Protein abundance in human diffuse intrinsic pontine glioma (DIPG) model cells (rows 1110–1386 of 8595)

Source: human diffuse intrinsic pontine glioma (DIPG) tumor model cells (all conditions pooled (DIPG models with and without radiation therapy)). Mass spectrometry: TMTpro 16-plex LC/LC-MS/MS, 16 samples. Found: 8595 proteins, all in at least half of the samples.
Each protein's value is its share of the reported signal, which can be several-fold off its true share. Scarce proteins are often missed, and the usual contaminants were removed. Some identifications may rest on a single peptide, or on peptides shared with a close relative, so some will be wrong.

| rank | gene name | protein id | protein name | amount (ppm) |
| --- | --- | --- | --- | --- |
| 1110 | ATP5PB | P24539 | ATP synthase peripheral stalk subunit b, mitochondrial | 130 |
| 1111 | CAMK2B | Q13554 | Calcium/calmodulin-dependent protein kinase type II subunit beta | 130 |
| 1112 | DLAT | P10515 | Dihydrolipoyllysine-residue acetyltransferase component of pyruvate dehydrogenase complex, mitochondrial | 130 |
| 1113 | RBM10 | P98175 | RNA-binding protein 10 | 130 |
| 1114 | EIF3D | O15371 | Eukaryotic translation initiation factor 3 subunit D | 130 |
| 1115 | HSD17B4 | P51659 | Peroxisomal multifunctional enzyme type 2 | 130 |
| 1116 | RCN2 | Q14257 | Reticulocalbin-2 | 130 |
| 1117 | RBM10_47004691_1036aa | RBM10_47004691_1036aa |  | 130 |
| 1118 | ERP29 | P30040 | Endoplasmic reticulum resident protein 29 | 130 |
| 1119 | MMP14 | P50281 | Matrix metalloproteinase-14 | 130 |
| 1120 | PRMT5 | O14744 | Protein arginine N-methyltransferase 5 | 130 |
| 1121 | SPECC1L | Q69YQ0 | Cytospin-A | 130 |
| 1122 | LMAN1 | P49257 | Protein ERGIC-53 | 130 |
| 1123 | TXLNA | P40222 | Alpha-taxilin | 130 |
| 1124 | AMPD2 | Q01433 | AMP deaminase 2 | 130 |
| 1125 | ARF5 | P84085 | ADP-ribosylation factor 5 | 130 |
| 1126 | DDX19A | Q9NUU7 | ATP-dependent RNA helicase DDX19A | 130 |
| 1127 | YLPM1 | P49750 | YLP motif-containing protein 1 | 130 |
| 1128 | GNB4 | Q9HAV0 | Guanine nucleotide-binding protein subunit beta-4 | 130 |
| 1129 | DDX19B | Q9UMR2 | ATP-dependent RNA helicase DDX19B | 130 |
| 1130 | STK39 | X5D7P8 | Non-specific serine/threonine protein kinase | 120 |
| 1131 | NIN | Q8N4C6 | Ninein | 120 |
| 1132 | SEC11A | P67812 | Signal peptidase complex catalytic subunit SEC11A | 120 |
| 1133 | CNDP2 | Q96KP4 | Cytosolic non-specific dipeptidase | 120 |
| 1134 | LIMA1 | Q9UHB6 | LIM domain and actin-binding protein 1 | 120 |
| 1135 | STAT3 | P40763 | Signal transducer and activator of transcription 3 | 120 |
| 1136 | SPCS3 | P61009 | Signal peptidase complex subunit 3 | 120 |
| 1137 | GNB2 | P62879 | Guanine nucleotide-binding protein G(I)/G(S)/G(T) subunit beta-2 | 120 |
| 1138 | ACADM | P11310 | Medium-chain specific acyl-CoA dehydrogenase, mitochondrial | 120 |
| 1139 | UBAP2L | Q14157 | Ubiquitin-associated protein 2-like | 120 |
| 1140 | PACSIN2 | Q9UNF0 | Protein kinase C and casein kinase substrate in neurons protein 2 | 120 |
| 1141 | GGH | Q92820 | Gamma-glutamyl hydrolase | 120 |
| 1142 | UBE2E2 | Q96LR5 | Ubiquitin-conjugating enzyme E2 E2 | 120 |
| 1143 | UBE2E1 | P51965 | Ubiquitin-conjugating enzyme E2 E1 | 120 |
| 1144 | DCXR | Q7Z4W1 | L-xylulose reductase | 120 |
| 1145 | PGM2 | Q96G03 | Phosphopentomutase | 120 |
| 1146 | NAXE | Q8NCW5 | NAD(P)H-hydrate epimerase | 120 |
| 1147 | DHCR7 | Q9UBM7 | 7-dehydrocholesterol reductase | 120 |
| 1148 | ZC3H15 | Q8WU90 | Zinc finger CCCH domain-containing protein 15 | 120 |
| 1149 | UBE2E3 | Q969T4 | Ubiquitin-conjugating enzyme E2 E3 | 120 |
| 1150 | SDF4 | Q9BRK5 | 45 kDa calcium-binding protein | 120 |
| 1151 | ATP6V1F | Q16864 | V-type proton ATPase subunit F | 120 |
| 1152 | ATP1B3 | P54709 | Sodium/potassium-transporting ATPase subunit beta-3 | 120 |
| 1153 | FKBP9P1 | Q75LS8 | Putative FK506-binding protein 9-like protein | 120 |
| 1154 | RAB10 | P61026 | Ras-related protein Rab-10 | 120 |
| 1155 | MAGT1 | Q9H0U3 | Dolichyl-diphosphooligosaccharide--protein glycosyltransferase subunit MAGT1 | 120 |
| 1156 | SON | P18583 | Protein SON | 120 |
| 1157 | IGF2BP3 | O00425 | Insulin-like growth factor 2 mRNA-binding protein 3 | 120 |
| 1158 | Q59EF6 | Q59EF6 | Calcium-activated neutral proteinase 2 | 120 |
| 1159 | EIF4G3 | O43432 | Eukaryotic translation initiation factor 4 gamma 3 | 120 |
| 1160 | CFDP1 | Q9UEE9 | Craniofacial development protein 1 | 120 |
| 1161 | TFAM | Q00059 | Transcription factor A, mitochondrial | 120 |
| 1162 | RAB5A | P20339 | Ras-related protein Rab-5A | 120 |
| 1163 | PSMB3 | P49720 | Proteasome subunit beta type-3 | 120 |
| 1164 | GNB1 | P62873 | Guanine nucleotide-binding protein G(I)/G(S)/G(T) subunit beta-1 | 120 |
| 1165 | ADK | P55263 | Adenosine kinase | 120 |
| 1166 | GRHPR | Q9UBQ7 | Glyoxylate reductase/hydroxypyruvate reductase | 120 |
| 1167 | RPL36 | Q9Y3U8 | Large ribosomal subunit protein eL36 | 120 |
| 1168 | MAP2 | P11137 | Microtubule-associated protein 2 | 120 |
| 1169 | CSTB | P04080 | Cystatin-B | 120 |
| 1170 | CHD5 | Q8TDI0 | Chromodomain-helicase-DNA-binding protein 5 | 120 |
| 1171 | SLC25A1 | P53007 | Tricarboxylate transport protein, mitochondrial | 120 |
| 1172 | WASF2 | Q9Y6W5 | Actin-binding protein WASF2 | 120 |
| 1173 | NUCB2 | P80303 | Nucleobindin-2 | 120 |
| 1174 | RTN1 | Q16799 | Reticulon-1 | 120 |
| 1175 | RAB13 | P51153 | Ras-related protein Rab-13 | 120 |
| 1176 | NPEPPS | P55786 | Puromycin-sensitive aminopeptidase | 120 |
| 1177 | EML4 | Q9HC35 | Echinoderm microtubule-associated protein-like 4 | 120 |
| 1178 | SSR3 | Q9UNL2 | Translocon-associated protein subunit gamma | 120 |
| 1179 | RAB5B | P61020 | Ras-related protein Rab-5B | 120 |
| 1180 | SLC1A5 | Q15758 | Neutral amino acid transporter B(0) | 120 |
| 1181 | MTA2 | O94776 | Metastasis-associated protein MTA2 | 120 |
| 1182 | CSNK2A2 | P19784 | Casein kinase II subunit alpha' | 120 |
| 1183 | DPYSL4 | O14531 | Dihydropyrimidinase-related protein 4 | 120 |
| 1184 | DDX46 | Q7L014 | Probable ATP-dependent RNA helicase DDX46 | 120 |
| 1185 | CIAPIN1 | Q6FI81 | Anamorsin | 120 |
| 1186 | PSMD12 | O00232 | 26S proteasome non-ATPase regulatory subunit 12 | 120 |
| 1187 | DNM2 | P50570 | Dynamin-2 | 120 |
| 1188 | SART3 | Q15020 | Spliceosome associated factor 3, U4/U6 recycling protein | 120 |
| 1189 | RBM8A | Q9Y5S9 | RNA-binding protein 8A | 120 |
| 1190 | MTA3 | Q9BTC8 | Metastasis-associated protein MTA3 | 120 |
| 1191 | AIFM1 | O95831 | Apoptosis-inducing factor 1, mitochondrial | 120 |
| 1192 | JPT1 | Q9UK76 | Jupiter microtubule associated homolog 1 | 120 |
| 1193 | USP7 | Q93009 | Ubiquitin carboxyl-terminal hydrolase 7 | 120 |
| 1194 | ERLIN2 | O94905 | Erlin-2 | 120 |
| 1195 | PRRC1 | Q96M27 | Protein PRRC1 | 120 |
| 1196 | RPL36A | P83881 | Large ribosomal subunit protein eL42 | 120 |
| 1197 | SAR1B | Q9Y6B6 | Small COPII coat GTPase SAR1B | 120 |
| 1198 | TSPO | P30536 | Translocator protein | 120 |
| 1199 | IGF2BP2 | Q9Y6M1 | Insulin-like growth factor 2 mRNA-binding protein 2 | 120 |
| 1200 | IPO7 | O95373 | Importin-7 | 120 |
| 1201 | SNRPF | P62306 | Small nuclear ribonucleoprotein F | 120 |
| 1202 | SBDS | Q9Y3A5 | Ribosome maturation protein SBDS | 120 |
| 1203 | PABPN1 | Q86U42 | Polyadenylate-binding protein 2 | 120 |
| 1204 | DTYMK | P23919 | Thymidylate kinase | 120 |
| 1205 | PLCG1 | P19174 | 1-phosphatidylinositol 4,5-bisphosphate phosphodiesterase gamma-1 | 120 |
| 1206 | ELOC | Q15369 | Elongin-C | 120 |
| 1207 | SF3B6 | Q9Y3B4 | Splicing factor 3B subunit 6 | 120 |
| 1208 | CDK2 | P24941 | Cyclin-dependent kinase 2 | 120 |
| 1209 | USP14 | P54578 | Ubiquitin carboxyl-terminal hydrolase 14 | 120 |
| 1210 | CD47 | Q08722 | Leukocyte surface antigen CD47 | 120 |
| 1211 | SSR1 | P43307 | Translocon-associated protein subunit alpha | 120 |
| 1212 | CBX3 | Q13185 | Chromobox protein homolog 3 | 120 |
| 1213 | ATP5ME | P56385 | ATP synthase F(0) complex subunit e, mitochondrial | 120 |
| 1214 | NDUFS1 | P28331 | NADH-ubiquinone oxidoreductase 75 kDa subunit, mitochondrial | 120 |
| 1215 | GYG1 | P46976 | Glycogenin-1 | 120 |
| 1216 | TWF1 | Q12792 | Twinfilin-1 | 120 |
| 1217 | SUGT1 | Q9Y2Z0 | Protein SGT1 homolog | 120 |
| 1218 | LAP3 | P28838 | Cytosol aminopeptidase | 120 |
| 1219 | MACF1 | Q9UPN3 | Microtubule-actin cross-linking factor 1, isoforms 1/2/3/4/5 | 120 |
| 1220 | TBL1XR1 | Q9BZK7 | F-box-like/WD repeat-containing protein TBL1XR1 | 120 |
| 1221 | HTATSF1 | O43719 | 17S U2 SnRNP complex component HTATSF1 | 120 |
| 1222 | ISOC1 | Q96CN7 | Isochorismatase domain-containing protein 1 | 110 |
| 1223 | MLEC | Q14165 | Malectin | 110 |
| 1224 | CBR1 | P16152 | Carbonyl reductase [NADPH] 1 | 110 |
| 1225 | SMC2 | O95347 | Structural maintenance of chromosomes protein 2 | 110 |
| 1226 | SNRPD3 | P62318 | Small nuclear ribonucleoprotein Sm D3 | 110 |
| 1227 | PFAS | O15067 | Phosphoribosylformylglycinamidine synthase | 110 |
| 1228 | MTA1 | Q13330 | Metastasis-associated protein MTA1 | 110 |
| 1229 | AK3 | Q9UIJ7 | GTP:AMP phosphotransferase AK3, mitochondrial | 110 |
| 1230 | CCDC124 | Q96CT7 | Coiled-coil domain-containing protein 124 | 110 |
| 1231 | DDAH1 | O94760 | N(G),N(G)-dimethylarginine dimethylaminohydrolase 1 | 110 |
| 1232 | CTNND1 | O60716 | Catenin delta-1 | 110 |
| 1233 | KIF5C | O60282 | Kinesin heavy chain isoform 5C | 110 |
| 1234 | PSMC6 | P62333 | 26S proteasome regulatory subunit 10B | 110 |
| 1235 | DNMT1 | P26358 | DNA (cytosine-5)-methyltransferase 1 | 110 |
| 1236 | FKBP8 | Q14318 | Peptidyl-prolyl cis-trans isomerase FKBP8 | 110 |
| 1237 | EEA1 | Q15075 | Early endosome antigen 1 | 110 |
| 1238 | PNN | Q9H307 | Pinin | 110 |
| 1239 | TOMM40 | O96008 | Mitochondrial import receptor subunit TOM40 homolog | 110 |
| 1240 | STOML2 | Q9UJZ1 | Stomatin-like protein 2, mitochondrial | 110 |
| 1241 | RRM1 | P23921 | Ribonucleoside-diphosphate reductase large subunit | 110 |
| 1242 | ACTR1B | P42025 | Beta-centractin | 110 |
| 1243 | SRI | P30626 | Sorcin | 110 |
| 1244 | CAP2 | P40123 | Adenylyl cyclase-associated protein 2 | 110 |
| 1245 | PPIF | P30405 | Peptidyl-prolyl cis-trans isomerase F, mitochondrial | 110 |
| 1246 | OTUB1 | Q96FW1 | Ubiquitin thioesterase OTUB1 | 110 |
| 1247 | ATXN2L | Q8WWM7 | Ataxin-2-like protein | 110 |
| 1248 | TSNAX | Q99598 | Translin-associated protein X | 110 |
| 1249 | BCLAF1 | Q9NYF8 | Bcl-2-associated transcription factor 1 | 110 |
| 1250 | PMVK | Q15126 | Phosphomevalonate kinase | 110 |
| 1251 | CPNE3 | O75131 | Copine-3 | 110 |
| 1252 | TMED2 | Q15363 | Transmembrane emp24 domain-containing protein 2 | 110 |
| 1253 | CTNNA1 | P35221 | Catenin alpha-1 | 110 |
| 1254 | DDAH2 | O95865 | Putative hydrolase DDAH2 | 110 |
| 1255 | ARGLU1 | Q9NWB6 | Arginine and glutamate-rich protein 1 | 110 |
| 1256 | HYPK | Q9NX55 | Huntingtin-interacting protein K | 110 |
| 1257 | ACTN2 | P35609 | Alpha-actinin-2 | 110 |
| 1258 | SMARCC2 | Q8TAQ2 | SWI/SNF complex subunit SMARCC2 | 110 |
| 1259 | GLUL | P15104 | Glutamine synthetase | 110 |
| 1260 | MRTO4 | Q9UKD2 | mRNA turnover protein 4 homolog | 110 |
| 1261 | TMEM109 | Q9BVC6 | Voltage-gated monoatomic cation channel TMEM109 | 110 |
| 1262 | LRRC59 | Q96AG4 | Leucine-rich repeat-containing protein 59 | 110 |
| 1263 | PHF5A | Q7RTV0 | PHD finger-like domain-containing protein 5A | 110 |
| 1264 | ARFGAP3 | Q9NP61 | ADP-ribosylation factor GTPase-activating protein 3 | 110 |
| 1265 | PPHLN1 | Q8NEY8 | Periphilin-1 | 110 |
| 1266 | NOP56 | O00567 | Nucleolar protein 56 | 110 |
| 1267 | NDUFB10 | O96000 | NADH dehydrogenase [ubiquinone] 1 beta subcomplex subunit 10 | 110 |
| 1268 | CTNNA2 | P26232 | Catenin alpha-2 | 110 |
| 1269 | PCMT1 | P22061 | Protein-L-isoaspartate(D-aspartate) O-methyltransferase | 110 |
| 1270 | GLG1 | Q92896 | Golgi apparatus protein 1 | 110 |
| 1271 | SCAMP3 | O14828 | Secretory carrier-associated membrane protein 3 | 110 |
| 1272 | DLGAP4 | Q9Y2H0 | Disks large-associated protein 4 | 110 |
| 1273 | ZFYVE19 | Q96K21 | Abscission/NoCut checkpoint regulator | 110 |
| 1274 | SH3GLB1 | Q9Y371 | Endophilin-B1 | 110 |
| 1275 | RFC4 | P35249 | Replication factor C subunit 4 | 110 |
| 1276 | CHTOP | Q9Y3Y2 | Chromatin target of PRMT1 protein | 110 |
| 1277 | BTF3L4 | Q96K17 | Transcription factor BTF3 homolog 4 | 110 |
| 1278 | SMC4 | Q9NTJ3 | Structural maintenance of chromosomes protein 4 | 110 |
| 1279 | MAP1A | P78559 | Microtubule-associated protein 1A | 110 |
| 1280 | ATP2B1 | P20020 | Plasma membrane calcium-transporting ATPase 1 | 110 |
| 1281 | PPP2CA | P67775 | Serine/threonine-protein phosphatase 2A catalytic subunit alpha isoform | 110 |
| 1282 | WARS1 | P23381 | Tryptophan--tRNA ligase, cytoplasmic | 110 |
| 1283 | GNAS | P63092 | Guanine nucleotide-binding protein G(s) subunit alpha isoforms short | 110 |
| 1284 | OXSR1 | O95747 | Serine/threonine-protein kinase OSR1 | 110 |
| 1285 | POR | P16435 | NADPH--cytochrome P450 reductase | 110 |
| 1286 | TXNDC12 | O95881 | Thioredoxin domain-containing protein 12 | 110 |
| 1287 | GALK1 | P51570 | Galactokinase | 110 |
| 1288 | H1-0 | P07305 | Histone H1.0 | 110 |
| 1289 | HDGFL3 | Q9Y3E1 | Hepatoma-derived growth factor-related protein 3 | 110 |
| 1290 | KIF2A | O00139 | Kinesin-like protein KIF2A | 110 |
| 1291 | LAMP1 | P11279 | Lysosome-associated membrane glycoprotein 1 | 110 |
| 1292 | ZRANB2 | O95218 | Zinc finger Ran-binding domain-containing protein 2 | 110 |
| 1293 | SMNDC1 | O75940 | Survival of motor neuron-related-splicing factor 30 | 110 |
| 1294 | ECH1 | Q13011 | Delta(3,5)-Delta(2,4)-dienoyl-CoA isomerase, mitochondrial | 110 |
| 1295 | DYNC1LI1 | Q9Y6G9 | Cytoplasmic dynein 1 light intermediate chain 1 | 110 |
| 1296 | KIF5A | Q12840 | Kinesin heavy chain isoform 5A | 110 |
| 1297 | SPTBN2 | O15020 | Spectrin beta chain, non-erythrocytic 2 | 110 |
| 1298 | B4DM78 | B4DM78 | cDNA FLJ58199, highly similar to Fragile X mental retardation syndrome-related protein 1 | 110 |
| 1299 | PPP2CB | P62714 | Serine/threonine-protein phosphatase 2A catalytic subunit beta isoform | 110 |
| 1300 | SEC63 | Q9UGP8 | Translocation protein SEC63 homolog | 110 |
| 1301 | AP1G1 | O43747 | AP-1 complex subunit gamma-1 | 110 |
| 1302 | CAST | P20810 | Calpastatin | 110 |
| 1303 | MYO1B | O43795 | Unconventional myosin-Ib | 110 |
| 1304 | LONP1 | P36776 | Lon protease homolog, mitochondrial | 110 |
| 1305 | PGM3 | O95394 | Phosphoacetylglucosamine mutase | 110 |
| 1306 | API5 | Q9BZZ5 | Apoptosis inhibitor 5 | 110 |
| 1307 | CHD3 | Q12873 | Chromodomain-helicase-DNA-binding protein 3 | 110 |
| 1308 | SUMO1 | P63165 | Small ubiquitin-related modifier 1 | 110 |
| 1309 | H1F0_38201308_275aa | H1F0_38201308_275aa |  | 110 |
| 1310 | CBFB | Q13951 | Core-binding factor subunit beta | 110 |
| 1311 | PRPF4 | O43172 | U4/U6 small nuclear ribonucleoprotein Prp4 | 110 |
| 1312 | KPNA2 | P52292 | Importin subunit alpha-1 | 100 |
| 1313 | ACOT13 | Q9NPJ3 | Acyl-coenzyme A thioesterase 13 | 100 |
| 1314 | GCN1L1 | A0A024RBS1 | GCN1 general control of amino-acid synthesis 1-like 1 (Yeast), isoform CRA_b | 100 |
| 1315 | THYN1 | Q9P016 | Thymocyte nuclear protein 1 | 100 |
| 1316 | BPNT2 | Q9NX62 | Golgi-resident adenosine 3',5'-bisphosphate 3'-phosphatase | 100 |
| 1317 | UGDH | O60701 | UDP-glucose 6-dehydrogenase | 100 |
| 1318 | AK2 | G3V213 | Nucleoside-diphosphate kinase | 100 |
| 1319 | COL6A1 | P12109 | Collagen alpha-1(VI) chain | 100 |
| 1320 | JPT2 | Q9H910 | Jupiter microtubule associated homolog 2 | 100 |
| 1321 | GFPT2 | O94808 | Glutamine--fructose-6-phosphate aminotransferase [isomerizing] 2 | 100 |
| 1322 | GSTM1 | P09488 | Glutathione S-transferase Mu 1 | 100 |
| 1323 | PRMT1 | Q99873 | Protein arginine N-methyltransferase 1 | 100 |
| 1324 | PDCD6 | O75340 | Programmed cell death protein 6 | 100 |
| 1325 | QDPR | P09417 | Dihydropteridine reductase | 100 |
| 1326 | TXNDC17 | Q9BRA2 | Thioredoxin domain-containing protein 17 | 100 |
| 1327 | MTCH2 | Q9Y6C9 | Mitochondrial carrier homolog 2 | 100 |
| 1328 | PDLIM5 | Q96HC4 | PDZ and LIM domain protein 5 | 100 |
| 1329 | GAA | P10253 | Lysosomal alpha-glucosidase | 100 |
| 1330 | CUL3 | Q13618 | Cullin-3 | 100 |
| 1331 | PRXL2A | Q9BRX8 | Peroxiredoxin-like 2A | 100 |
| 1332 | EBNA1BP2 | Q99848 | Probable rRNA-processing protein EBP2 | 100 |
| 1333 | QNG1 | Q5T6V5 | Queuosine 5'-phosphate N-glycosylase/hydrolase | 100 |
| 1334 | NDUFV2 | P19404 | NADH dehydrogenase [ubiquinone] flavoprotein 2, mitochondrial | 100 |
| 1335 | PGRMC2 | O15173 | Membrane-associated progesterone receptor component 2 | 100 |
| 1336 | ENSA | Q5T5H1 | Alpha-endosulfine | 100 |
| 1337 | ECI1 | P42126 | Enoyl-CoA delta isomerase 1, mitochondrial | 100 |
| 1338 | TBCD | Q9BTW9 | Tubulin-specific chaperone D | 100 |
| 1339 | GCN1 | Q92616 | Stalled ribosome sensor GCN1 | 100 |
| 1340 | RRM2 | P31350 | Ribonucleoside-diphosphate reductase subunit M2 | 100 |
| 1341 | DHCR24 | Q15392 | Delta(24)-sterol reductase | 100 |
| 1342 | TUSC3 | Q13454 | Dolichyl-diphosphooligosaccharide--protein glycosyltransferase subunit TUSC3 | 100 |
| 1343 | CARS1 | P49589 | Cysteine--tRNA ligase, cytoplasmic | 100 |
| 1344 | UFC1 | Q9Y3C8 | Ubiquitin-fold modifier-conjugating enzyme 1 | 100 |
| 1345 | MAPK3 | P27361 | Mitogen-activated protein kinase 3 | 100 |
| 1346 | CDK1 | P06493 | Cyclin-dependent kinase 1 | 100 |
| 1347 | TM9SF4 | Q92544 | Transmembrane 9 superfamily member 4 | 100 |
| 1348 | FARSA | Q9Y285 | Phenylalanine--tRNA ligase alpha subunit | 100 |
| 1349 | ACTL6A | O96019 | Actin-like protein 6A | 100 |
| 1350 | LARP1 | Q6PKG0 | La-related protein 1 | 100 |
| 1351 | I1SRC5 | I1SRC5 | UBE2L3/KRAS fusion protein | 100 |
| 1352 | AP2B1 | P63010 | AP-2 complex subunit beta | 100 |
| 1353 | LRRC47 | Q8N1G4 | Leucine-rich repeat-containing protein 47 | 100 |
| 1354 | HDAC1 | Q13547 | Histone deacetylase 1 | 100 |
| 1355 | DAD1 | P61803 | Dolichyl-diphosphooligosaccharide--protein glycosyltransferase subunit DAD1 | 100 |
| 1356 | SMAP | O00193 | Small acidic protein | 100 |
| 1357 | GNA13 | Q14344 | Guanine nucleotide-binding protein subunit alpha-13 | 100 |
| 1358 | GRSF1 | Q12849 | G-rich sequence factor 1 | 100 |
| 1359 | GTPBP4 | Q9BZE4 | GTP-binding protein 4 | 100 |
| 1360 | TBRG4 | Q969Z0 | FAST kinase domain-containing protein 4 | 100 |
| 1361 | TPP1 | O14773 | Tripeptidyl-peptidase 1 | 100 |
| 1362 | RAB15 | P59190 | Ras-related protein Rab-15 | 100 |
| 1363 | ADSS2 | P30520 | Adenylosuccinate synthetase isozyme 2 | 100 |
| 1364 | CPSF6 | Q16630 | Cleavage and polyadenylation specificity factor subunit 6 | 100 |
| 1365 | KIF3B | O15066 | Kinesin-like protein KIF3B | 100 |
| 1366 | SMARCA2 | A0A0U1RQU0 | Probable global transcription activator SNF2L2 | 100 |
| 1367 | SLC25A13 | Q9UJS0 | Electrogenic aspartate/glutamate antiporter SLC25A13, mitochondrial | 100 |
| 1368 | SLC25A12 | O75746 | Electrogenic aspartate/glutamate antiporter SLC25A12, mitochondrial | 100 |
| 1369 | SCCPDH | Q8NBX0 | Saccharopine dehydrogenase-like oxidoreductase | 100 |
| 1370 | B4DSU9 | B4DSU9 | cDNA FLJ58421, highly similar to Cleavage and polyadenylation specificity factor 6 | 99 |
| 1371 | SNRPG | P62308 | Small nuclear ribonucleoprotein G | 99 |
| 1372 | BAG6 | P46379 | Large proline-rich protein BAG6 | 99 |
| 1373 | LGALS3 | P17931 | Galectin-3 | 99 |
| 1374 | IST1 | P53990 | IST1 homolog | 99 |
| 1375 | PMPCA | Q10713 | Mitochondrial-processing peptidase subunit alpha | 99 |
| 1376 | CPSF3 | Q9UKF6 | Cleavage and polyadenylation specificity factor subunit 3 | 99 |
| 1377 | SPCS2 | Q15005 | Signal peptidase complex subunit 2 | 99 |
| 1378 | RPS27 | P42677 | Small ribosomal subunit protein eS27 | 98 |
| 1379 | FAM120A | Q9NZB2 | Constitutive coactivator of PPAR-gamma-like protein 1 | 98 |
| 1380 | PRKACA | P17612 | cAMP-dependent protein kinase catalytic subunit alpha | 98 |
| 1381 | PSMD9 | O00233 | 26S proteasome non-ATPase regulatory subunit 9 | 98 |
| 1382 | REEP5 | Q00765 | Receptor expression-enhancing protein 5 | 98 |
| 1383 | SLC3A2 | P08195 | Amino acid transporter heavy chain SLC3A2 | 97 |
| 1384 | FKBP2 | P26885 | Peptidyl-prolyl cis-trans isomerase FKBP2 | 97 |
| 1385 | PGM1 | P36871 | Phosphoglucomutase-1 | 97 |
| 1386 | KIF21A | Q7Z4S6 | Kinesin-like protein KIF21A | 97 |